**Homo sapiens Rho GTPase-activating protein 17 (ARHGAP17) (entries 1 to 255 of 765)**

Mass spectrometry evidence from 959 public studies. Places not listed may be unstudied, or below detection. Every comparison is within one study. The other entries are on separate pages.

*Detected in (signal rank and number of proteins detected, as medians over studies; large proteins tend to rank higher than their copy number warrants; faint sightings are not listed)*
- QH cells | rank 290 of 3500 (1 study)
- VL-17A cells | rank 460 of 6100 (1 study)
- osteosarcoma cells | rank 520 of 7100 (1 study)
- lymphoblastoid cells | rank 380 of 3600 (2 studies, 360 to 400)
- chronic lymphocytic leukemia cells | rank 420 of 3800 (3 studies, 370 to 580)
- spleen | rank 390 of 3200 (1 study)
- EBC-1 cells | rank 580 of 7100 (1 study)
- T2 cells | rank 540 of 4700 (1 study)
- adipose-derived stem cells | rank 480 of 3100 (1 study)
- cancer-associated fibroblasts | rank 740 of 6700 (2 studies, 440 to 1000)
- naive B cells | rank 530 of 3300 (2 studies, 420 to 640)
- osteoblasts | rank 790 of 7100 (1 study)
- HCCLM3 cells | rank 750 of 5800 (1 study)
- B cells | rank 540 of 2900 (3 studies, 310 to 1600)
- gingival crevicular fluid (Homo sapiens with microbial community) | rank 520 of 2500 (1 study)
- OCI-AML5 cells | rank 820 of 5900 (1 study)
- endothelial cells | rank 720 of 4300 (1 study)
- HFFF-TERT fibroblasts (Homo sapiens with human cytomegalovirus) | rank 830 of 5800 (1 study)
- SD-1 cells | rank 840 of 5700 (1 study)
- A673 cells | rank 880 of 5900 (2 studies, 500 to 1300)
- EA.hy926 cells | rank 1000 of 7900 (2 studies, 790 to 1300)
- fibroblasts (Homo sapiens with Murine respirovirus) | rank 1000 of 7300 (1 study)
- OCI-AML3 cells | rank 930 of 6000 (1 study)
- MRC-5 cells (Homo sapiens with Simian adenovirus Y25 with Severe acute respiratory syndrome coronavirus 2) | rank 990 of 5900 (1 study)
- endothelial colony forming cells | rank 1200 of 8300 (1 study)
- EOL-1 cells | rank 990 of 5900 (1 study)
- HCA2 fibroblasts | rank 580 of 2000 (1 study)
- 1321N1 cells | rank 1400 of 11000 (1 study)
- Ewing sarcoma xenograft tumors (Homo sapiens with Mus musculus) | rank 1000 of 5600 (1 study)
- germinal vesicle oocytes | rank 1100 of 6000 (1 study)
- SK-MEL-28 cells | rank 1400 of 11000 (1 study)
- 2-cell embryo | rank 1100 of 6100 (1 study)
- giant cell tumor of bone cells | rank 1200 of 7000 (1 study)
- HEK293T cells (Homo sapiens with Severe acute respiratory syndrome coronavirus 2) | rank 1000 of 5200 (1 study)
- JeKo-1 cells | rank 1100 of 5500 (1 study)
- dermal lymphatic endothelial cells | rank 970 of 4600 (1 study)
- RS4;11 cells | rank 1100 of 5800 (1 study)
- tonsil | rank 1000 of 5000 (1 study)
- OCI-AML2 cells | rank 1100 of 6100 (1 study)
- liver sinusoidal endothelial cells | rank 1200 of 6800 (1 study)
- mammary epithelial and breast cancer cell lines | rank 970 of 4300 (1 study)
- internal thoracic artery endothelial cells | rank 820 of 3000 (1 study)
- kidney endothelial cells | rank 1400 of 8500 (1 study)
- ML-2 cells | rank 1100 of 5800 (1 study)
- HFE145 cells | rank 730 of 2400 (1 study)
- cardiac endothelial cells | rank 1400 of 8400 (1 study)
- cultured adipocytes | rank 1200 of 6000 (1 study)
- HMy2.C1R cells | rank 1400 of 7700 (1 study)
- blood outgrowth endothelial cells | rank 1400 of 8300 (1 study)
- 1BR3-hTERT cells | rank 1300 of 7400 (1 study)
- peripheral blood mononuclear cells | rank 1200 of 5900 (5 studies, 630 to 1600)
- PL-21 cells | rank 1200 of 5700 (1 study)
- CD34+ hematopoietic stem/progenitor cells | rank 1300 of 7000 (1 study)
- iPSC-derived astrocytes (Homo sapiens with JC polyomavirus) | rank 1400 of 7600 (1 study)
- liver endothelial cells | rank 1500 of 8400 (1 study)
- HFFF-TERT fibroblasts (Homo sapiens with Vaccinia virus) | rank 1300 of 6900 (2 studies, 1000 to 1600)
- CD4+ T cells | rank 1400 of 7700 (3 studies, 1100 to 3300)
- lung endothelial cells | rank 1500 of 8500 (1 study)
- KG-1 cells | rank 1200 of 6000 (1 study)
- intermediate monocytes | rank 1000 of 4100 (1 study)
- HFFF-TERT fibroblasts | rank 1300 of 6900 (2 studies, 1000 to 1700)
- lentoid bodies | rank 1500 of 8700 (1 study)
- brain endothelial cells | rank 1500 of 8500 (1 study)
- HUVEC | rank 1300 of 6000 (7 studies, 700 to 1600)
- meibomian gland carcinoma cells | rank 1000 of 3800 (1 study)
- MM6 cells | rank 1300 of 5900 (1 study)
- AC16 cells (Homo sapiens with Severe acute respiratory syndrome coronavirus 2) | rank 1100 of 4400 (1 study)
- brain microvascular endothelial cells | rank 1200 of 4900 (5 studies, 1100 to 1800)
- SEM cells | rank 1500 of 8100 (1 study)
- D283 Med cells | rank 1700 of 9600 (1 study)
- Mono-Mac-6 cells | rank 1300 of 6000 (1 study)
- fibroblasts (Homo sapiens with human cytomegalovirus) | rank 1400 of 6600 (1 study)
- AC16 cells | rank 1400 of 6500 (2 studies, 1300 to 1500)
- BT40 cells | rank 1200 of 4600 (1 study)
- Flp-In 293 cells | rank 1500 of 7700 (1 study)
- HFFF-TERT fibroblasts (Homo sapiens with Human betaherpesvirus 5) | rank 1500 of 7000 (2 studies, 1000 to 2000)
- MRC-5 cells | rank 1200 of 4700 (2 studies, 1000 to 1400)
- MEL202 R625G-DEG cells | rank 1600 of 7900 (1 study)
- MV4-11 cells | rank 1500 of 6700 (5 studies, 1200 to 2100)
- anus | rank 900 of 2600 (1 study)
- stem cell-derived islets | rank 1200 of 4700 (1 study)
- placenta barrier model | rank 1500 of 7000 (1 study)
- platelets | rank 1100 of 3500 (4 studies, 730 to 1500)
- SaOS-2 cells | rank 1300 of 5400 (2 studies, 1300 to 1400)
- H226 cells | rank 1000 of 3100 (1 study)
- BT-549 cells | rank 1400 of 5900 (4 studies, 780 to 2100)
- MDA-MB-231-LM2 cells | rank 1400 of 5600 (1 study)
- ARPE-19 cells | rank 1500 of 6600 (2 studies, 1400 to 1600)
- stem cell-derived cerebral organoids | rank 1400 of 5600 (1 study)
- foreskin fibroblasts | rank 1300 of 4900 (2 studies, 1100 to 1400)
- mesenchymal stem cells | rank 1500 of 6300 (3 studies, 1200 to 1600)
- fibroblasts | rank 1500 of 6800 (5 studies, 690 to 2500)
- testis | rank 1400 of 5700 (1 study)
- macrophages | rank 1100 of 3600 (2 studies, 680 to 1500)
- iPSC-derived microglia | rank 1300 of 4800 (4 studies, 1100 to 1600)
- naive T cells | rank 1400 of 5400 (1 study)
- OECM-1 cells | rank 1500 of 6700 (1 study)
- luminal progenitor cells | rank 1400 of 5800 (1 study)
- THP-1 cells (Homo sapiens with Mycobacterium marinum) | rank 1000 of 3100 (1 study)
- THP-1 cells | rank 1200 of 4400 (18 studies, middle half 1100 to 1500)
- hTERT RPE-1 cells | rank 1700 of 7800 (2 studies, 1200 to 2200)
- SKM-1 cells | rank 1500 of 6000 (1 study)
- bone marrow mesenchymal progenitor cells | rank 1100 of 3500 (1 study)
- PLB-985 cells | rank 1400 of 5900 (1 study)
- myotubes | rank 1300 of 4800 (1 study)
- U-87 MG cells | rank 1700 of 7900 (2 studies, 1500 to 1800)
- THP-1 cells (Homo sapiens with Semliki Forest virus) | rank 1300 of 4900 (1 study)
- bone marrow mesenchymal stromal cells | rank 1300 of 4800 (2 studies)
- GAMG cells | rank 1600 of 7000 (2 studies, 1500 to 1700)
- Ewing sarcoma cells | rank 1600 of 7300 (1 study)
- H441 cells | rank 1700 of 7700 (2 studies, 1200 to 2200)
- DAOY cells | rank 1500 of 5900 (2 studies, 1400 to 1600)
- pancreatic duct-like organoids | rank 1400 of 5200 (2 studies, 730 to 2100)
- dermal fibroblasts | rank 1500 of 5700 (9 studies, middle half 1400 to 1900)
- MEG-01 cells | rank 1700 of 7300 (2 studies, 1300 to 2000)
- low-grade serous ovarian carcinoma cell lines | rank 1500 of 5500 (1 study)
- glioblastoma cells | rank 1600 of 6400 (5 studies, 1400 to 2300)
- HFFF2 cells | rank 1600 of 6700 (1 study)
- circulating osteoprogenitor cells | rank 1100 of 2900 (1 study)
- pancreatic tumor | rank 1800 of 8200 (2 studies)
- OPM-2 cells | rank 1800 of 8100 (1 study)
- memory T cells | rank 1500 of 5500 (1 study)
- synovial fibroblasts | rank 1300 of 4100 (2 studies, 1200 to 1400)
- pericytes (Homo sapiens with Human immunodeficiency virus 1 with Severe acute respiratory syndrome coronavirus 2) | rank 1600 of 6500 (1 study)
- A-498 cells | rank 1500 of 5300 (2 studies, 1200 to 1800)
- pericytes (Homo sapiens with Severe acute respiratory syndrome coronavirus 2) | rank 1600 of 6500 (1 study)
- JJN-3 cells | rank 1900 of 8400 (1 study)
- iPSC-derived retinal pigment epithelium | rank 1800 of 7600 (1 study)
- tumor | rank 1600 of 6200 (1 study)
- NCI-H2030 cells | rank 1500 of 5600 (2 studies, 1400 to 1700)
- Burkitt lymphoma tumor | rank 1400 of 4900 (1 study)
- SKOV3-IP1 cells | rank 1600 of 6300 (1 study)
- KM12SM cells | rank 1700 of 6700 (1 study)
- SK-MEL-2 cells | rank 1700 of 6600 (1 study)
- dental pulp stem cells | rank 1400 of 4400 (1 study)
- aortic endothelial cells | rank 1600 of 6100 (2 studies, 1600 to 1700)
- ME-1 cells | rank 1600 of 5800 (1 study)
- exocrine pancreas | rank 1600 of 5800 (2 studies, 1400 to 1800)
- cancer cell lines | rank 1800 of 6900 (2 studies, 820 to 2700)
- skin tumor | rank 1700 of 6500 (1 study)
- Panc-1 cells | rank 1700 of 6200 (6 studies, 990 to 2000)
- KM12C cells | rank 1700 of 6800 (1 study)
- lung microvascular endothelial cells | rank 1400 of 4600 (1 study)
- temporal artery | rank 1400 of 4200 (1 study)
- umbilical vein endothelial cells | rank 1600 of 5400 (5 studies, 980 to 2300)
- B-ALL cells | rank 920 of 1800 (1 study)
- occipital artery | rank 1400 of 4200 (1 study)
- monocyte-derived mature dendritic cells (Homo sapiens with Human alphaherpesvirus 2) | rank 1300 of 3900 (1 study)
- head and neck squamous cell carcinoma tumor | rank 2100 of 9200 (1 study)
- mesangial cells | rank 1800 of 6800 (1 study)
- iPSC-derived macrophages | rank 1500 of 4500 (4 studies, 330 to 2200)
- NCI-H1568 cells | rank 1800 of 7200 (1 study)
- MM.1S cells | rank 1700 of 6400 (6 studies, 1400 to 3900)
- bronchial epithelial cells (Homo sapiens with Severe acute respiratory syndrome-related coronavirus) | rank 1600 of 5400 (1 study)
- pleura | rank 1600 of 5500 (1 study)
- bronchial epithelial cells (Homo sapiens with Severe acute respiratory syndrome coronavirus 2) | rank 1600 of 5400 (1 study)
- Caco-2 cells | rank 1700 of 6000 (4 studies, 1500 to 4100)
- monocytes | rank 1200 of 2900 (4 studies, 1000 to 1400)
- melanoma | rank 1900 of 7300 (3 studies, 1800 to 2400)
- GSC456 glioblastoma stem cells | rank 1800 of 7000 (1 study)
- neural progenitor cells | rank 1800 of 6500 (4 studies, 670 to 3200)
- pericytes | rank 1800 of 6500 (1 study)
- HL-60 cells | rank 1500 of 4800 (4 studies, 1300 to 2100)
- PANC-1 and stellate cell co-culture | rank 1100 of 2200 (1 study)
- U937 cells | rank 1700 of 5800 (5 studies, 1100 to 2200)
- microglia | rank 1900 of 7200 (1 study)
- A2780 cells | rank 1800 of 6100 (4 studies, 1300 to 3400)
- epithelial cells | rank 1200 of 2900 (1 study)
- dermal microvascular endothelial cells | rank 1800 of 6700 (2 studies, 1100 to 2600)
- SIG-M5 cells | rank 1700 of 5800 (1 study)
- A1847 cells | rank 1500 of 4400 (1 study)
- iPSC-derived myoblasts | rank 1700 of 5700 (1 study)
- bronchial epithelial cells | rank 1700 of 5500 (1 study)
- NB1 cells | rank 2100 of 8300 (2 studies, 1700 to 2400)
- NCI-H929 cells | rank 2100 of 8500 (1 study)
- SU-DIPGXIII cells | rank 1200 of 2600 (1 study)
- HK-2 cells (Homo sapiens with Severe acute respiratory syndrome coronavirus 2) | rank 1500 of 4300 (1 study)
- monocyte-derived macrophages | rank 1500 of 4300 (9 studies, middle half 1200 to 1500)
- bone marrow mesenchymal stem cells | rank 1700 of 5500 (2 studies, 1200 to 2200)
- Mast97 cells | rank 2100 of 8700 (1 study)
- Caco-2 cells (Homo sapiens with Severe acute respiratory syndrome coronavirus 2) | rank 1600 of 5200 (3 studies, 1400 to 1900)
- MNT-1 cells | rank 1700 of 5800 (2 studies, 1400 to 2100)
- trophoblast stem cells | rank 1600 of 5200 (2 studies, 1300 to 2000)
- articular chondrocytes | rank 1900 of 7200 (1 study)
- U1 cells (Homo sapiens with Human immunodeficiency virus 1) | rank 1800 of 6400 (1 study)
- AML cells | rank 1800 of 5800 (4 studies, 1200 to 3100)
- gastric tumor tissue immune cells | rank 940 of 1600 (1 study)
- cholangiocytes | rank 2000 of 7500 (1 study)
- skin fibroblasts | rank 1500 of 3900 (8 studies, middle half 1100 to 1600)
- high-grade glioma | rank 1600 of 4600 (1 study)
- SET-2 cells | rank 1800 of 5900 (1 study)
- monocytes (Homo sapiens with Zika virus) | rank 1200 of 2800 (1 study)
- medulloblastoma | rank 2000 of 7700 (2 studies, 1800 to 2300)
- SK-N-SH cells (Homo sapiens with Severe acute respiratory syndrome coronavirus 2) | rank 1600 of 4600 (1 study)
- coronary artery endothelial cells | rank 1500 of 3900 (4 studies, 1200 to 2600)
- KGN cells | rank 1500 of 4100 (3 studies, 1300 to 1800)
- LM3 cells | rank 1700 of 5300 (1 study)
- hESC-derived organoids | rank 2000 of 7200 (1 study)
- T24 cells | rank 2100 of 7700 (2 studies, 1700 to 2400)
- MOLM-13 cells | rank 1600 of 4800 (4 studies, 1400 to 1900)
- HFFF2 cells (Homo sapiens with Human betaherpesvirus 5) | rank 2000 of 6800 (1 study)
- cardiac fibroblasts | rank 1500 of 3900 (1 study)
- MD55A3 cells | rank 2100 of 7700 (1 study)
- HEK293 Flp-In cells | rank 2200 of 8400 (1 study)
- interventricular septum | rank 1800 of 5400 (1 study)
- breast | rank 1800 of 5900 (3 studies, 1700 to 2600)
- myoblasts | rank 1400 of 3400 (1 study)
- blood platelets | rank 1500 of 3700 (2 studies, 1000 to 1900)
- embryoid bodies | rank 2000 of 7200 (1 study)
- paraganglioma | rank 1400 of 3500 (1 study)
- MCF7 and T47D cells | rank 2100 of 7400 (1 study)
- brain | rank 1800 of 5700 (2 studies, 320 to 3300)
- QBI-293 cells | rank 2000 of 7000 (1 study)
- SNU-C5 cells (Homo sapiens with Escherichia coli) | rank 2300 of 9100 (1 study)
- trigeminal ganglion | rank 1200 of 2300 (1 study)
- KG-1a cells | rank 1900 of 6000 (1 study)
- intestinal organoid monolayers (Homo sapiens with microbial community) | rank 2000 of 6300 (1 study)
- TEX cells | rank 2000 of 6800 (1 study)
- K029A cells | rank 2000 of 6600 (1 study)
- heart left ventricle | rank 1800 of 5500 (3 studies, 1700 to 2000)
- myoblasts (Homo sapiens with Zika virus) | rank 1400 of 3300 (1 study)
- LPS141 cells | rank 2000 of 6600 (1 study)
- SH-SY5Y cells | rank 2100 of 7500 (13 studies, middle half 1900 to 2500)
- hCMEC/D3 cells | rank 1800 of 5500 (2 studies, 1500 to 2200)
- TIG-3 cells | rank 2000 of 6700 (1 study)
- CD4+CCR6+ T cells | rank 1700 of 5000 (1 study)
- aortic smooth muscle cells | rank 1800 of 5300 (1 study)
- HaCaT cells | rank 2300 of 8400 (3 studies, 2200 to 2800)
- A549 cells (Homo sapiens with Simian adenovirus Y25 with Severe acute respiratory syndrome coronavirus 2) | rank 2000 of 6400 (1 study)
- skin organoid epidermis | rank 2100 of 7100 (1 study)
- skeletal muscle myotubes | rank 1500 of 3400 (2 studies, 1100 to 1800)
- iPSC-derived endothelial cells | rank 2100 of 6700 (1 study)
- ovarian clear cell carcinoma cells | rank 2000 of 6100 (1 study)
- EGI-1 cells | rank 1900 of 5800 (1 study)
- HepAD38 cells | rank 1700 of 4400 (1 study)
- SNU-423 cells | rank 2100 of 6600 (1 study)
- NB4 cells | rank 1800 of 4900 (2 studies, 1700 to 1800)
- RPE1 cells | rank 1700 of 4600 (3 studies, 1500 to 2200)
- exocrine pancreas parenchyma | rank 2000 of 5900 (1 study)
- medulloblastoma tumor | rank 2300 of 8300 (1 study)
- organotypic epidermis | rank 2100 of 6700 (1 study)
- skin | rank 1600 of 3700 (7 studies, 550 to 2000)
- SNU-C5 cells | rank 2300 of 8000 (1 study)
- OCI cells | rank 1400 of 2900 (1 study)
- leukemic stem/progenitor cells | rank 2300 of 7800 (1 study)
- BT-474 cells | rank 2000 of 5800 (4 studies, 1700 to 2500)
- CHME3 cells | rank 1600 of 3800 (1 study)
- KM12 cells | rank 1900 of 5500 (2 studies, 1600 to 2300)
- LM2 cells | rank 2200 of 7400 (1 study)
- adrenal gland | rank 2100 of 6900 (2 studies, 1800 to 2500)
- OV81.2 cells | rank 2200 of 7200 (1 study)
- AsPC-1 cells | rank 1900 of 5300 (2 studies)
- HAP1 cells | rank 2200 of 7000 (12 studies, middle half 1600 to 2700)
- HCT-15 cells | rank 2000 of 5900 (2 studies, 1700 to 2300)
- oral squamous cell carcinoma | rank 1800 of 4600 (1 study)